**Macaca fascicularis Integrin subunit alpha M (ITGAM)**

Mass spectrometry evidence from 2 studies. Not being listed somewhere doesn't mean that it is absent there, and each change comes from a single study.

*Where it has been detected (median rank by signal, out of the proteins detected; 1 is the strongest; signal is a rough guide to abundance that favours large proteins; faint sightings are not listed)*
liver  rank 2200 of 4300 (1 study)
spinal cord  rank 2600 of 5200 (1 study)
cerebral cortex  rank 3600 of 5300 (1 study)